## VPS51, Vacuolar protein sorting-associated protein 51 homolog, Arabidopsis thaliana [Q0WQ75]

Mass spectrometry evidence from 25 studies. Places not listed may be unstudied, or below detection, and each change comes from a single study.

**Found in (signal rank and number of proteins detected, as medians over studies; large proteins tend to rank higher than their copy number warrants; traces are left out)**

  cell suspension culture; #1100 of 4800 (1 study)
  dry seed; #1400 of 2800 (1 study)
  seedling; #2200 of 5800 (7 studies, 1500 to 4500)
  leaf epidermis; #1900 of 3700 (1 study)
  cultured cells; #2200 of 5100 (2 studies, 1500 to 3000)
  seed; #2800 of 7800 (1 study)
  root; #2700 of 6600 (5 studies, 1100 to 3300)
  leaf; #2300 of 4300 (1 study)
  whole plant; #2800 of 4800 (4 studies, 2200 to 5700)

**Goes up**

  seeds of Arabidopsis thaliana accession Col-0 | imbibed (48 h) vs freshly harvested seeds, polysomal fraction | 3.1x (n=3)
  Arabidopsis thaliana plants | nitrogen starvation vs control with nitrogen, in atg5 knockout | 1.6x (n=4)

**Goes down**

  whole seedlings of Arabidopsis thaliana Col-0 grown 3 days in the dark | 24 h white light vs 0 h (etiolated) | 2.4x (n=3)
  Arabidopsis thaliana plants | carbon starvation vs control with carbon, in atg7 knockout | 1.6x (n=4)
  Arabidopsis thaliana plants | carbon starvation vs control with carbon, in atg8 nine-gene mutant | 3.1x (n=4)